## prp-19 (Pre-mRNA-processing factor 19), Caenorhabditis elegans

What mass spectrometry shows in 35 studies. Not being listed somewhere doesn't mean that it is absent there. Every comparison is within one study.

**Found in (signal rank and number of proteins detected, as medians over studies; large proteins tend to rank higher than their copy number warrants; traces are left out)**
  embryo | no. 160 of 1900 (1 study)
  gonad | no. 230 of 2500 (1 study)
  young adult | no. 560 of 4900 (3 studies, 410 to 800)
  whole animal | no. 560 of 4700 (4 studies, 480 to 840)
  whole body | no. 660 of 4700 (11 studies, middle half 560 to 750)
  whole body (Caenorhabditis elegans with Salmonella enterica) | no. 200 of 320 (1 study)
  larva | no. 720 of 3300 (1 study)
  whole organism | no. 890 of 4100 (6 studies, 660 to 1200)
  L4 larva | no. 920 of 3800 (2 studies, 900 to 940)
  dauer larva | no. 840 of 3100 (1 study)
  gravid adult | no. 1000 of 3400 (1 study)
  adult worm | no. 870 of 2100 (1 study)
  intestine | no. 940 of 2100 (1 study)
  whole worm | no. 980 of 1400 (1 study)

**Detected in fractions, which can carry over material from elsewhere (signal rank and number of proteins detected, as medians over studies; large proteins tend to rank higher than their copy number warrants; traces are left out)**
  L4 larva, mitochondria | no. 460 of 5900 (1 study)
  whole animal, polysomes | no. 450 of 2900 (1 study)
  whole-animal lysate, insoluble fraction | no. 450 of 2700 (1 study)
  whole-animal lysate, soluble fraction | no. 580 of 4000 (1 study)
  whole animal, insoluble fraction | no. 600 of 3900 (1 study)

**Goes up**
  added Sip1 vs no added chaperone, in insoluble fraction of lysate from non-synchronized hsp-17 deletion Caenorhabditis elegans heated at 37 °C: 1.7x (n=4)

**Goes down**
  adult day 5 vs adult day 1, in single whole adult Caenorhabditis elegans worms: 1.7x (n=11)
  added Sip1 vs no added chaperone, in soluble fraction of lysate from non-synchronized hsp-17 deletion Caenorhabditis elegans heated at 37 °C: 1.6x (n=4)
  day 5 vs day 1 of adulthood, wild type, in whole adult C. elegans worms: 1.6x (n=4)
  day 15 vs day 1 of adulthood, wild type, in whole adult C. elegans worms: 1.5x (n=4)

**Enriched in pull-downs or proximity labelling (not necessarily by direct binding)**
  GFP-SNA-1 anti-GFP pull-down vs control beads, in immunoprecipitates from embryonic extract of Caenorhabditis elegans expressing GFP-tagged SNA-1: quantified only in SNA-1 pull-down (n=3)
  SNA-2::GFP pull-down vs control beads, DMSO-treated embryos, in anti-GFP pull-downs from embryo extracts of C. elegans expressing SNA-2::GFP and auxin-degron-tagged SNA-3: quantified only in DMSO GFP IP (n=3)
  SNA-2::GFP pull-down vs control beads, 5-Ph-IAA-AM-treated embryos, in anti-GFP pull-downs from embryo extracts of C. elegans expressing SNA-2::GFP and auxin-degron-tagged SNA-3: quantified only in auxin GFP IP (n=3)
  GFP-CMTR-1 pull-down vs control beads, in anti-GFP nanobody pull-downs from embryo extracts of C. elegans expressing GFP-3xFLAG-CMTR-1: 5.7x (n=4)

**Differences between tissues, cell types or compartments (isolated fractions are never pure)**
  gonad vs intestine, single-worm tissue, in Caenorhabditis elegans: 5.8x higher (n=6)
  gonad vs intestine, tissue pooled from five worms, in Caenorhabditis elegans: 4.2x higher (n=4)
  gonad vs intestine, in Caenorhabditis elegans: 5.9x higher (n=3)